# TPP1, Tripeptidyl peptidase 1 in Chlorocebus sabaeus

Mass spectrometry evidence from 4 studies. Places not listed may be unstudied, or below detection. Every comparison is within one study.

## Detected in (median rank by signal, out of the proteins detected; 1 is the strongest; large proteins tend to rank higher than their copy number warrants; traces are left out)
  Vero E6 cells (Chlorocebus sabaeus with Severe acute respiratory syndrome coronavirus 2) | no. 1800 of 4300 (2 studies, 1300 to 2200)
  COS-7 cells | no. 2600 of 7900 (1 study)

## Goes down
  Vero E6 African green monkey kidney cells; SARS-CoV-2 infection (24 h) vs mock: 2.1× (n=3)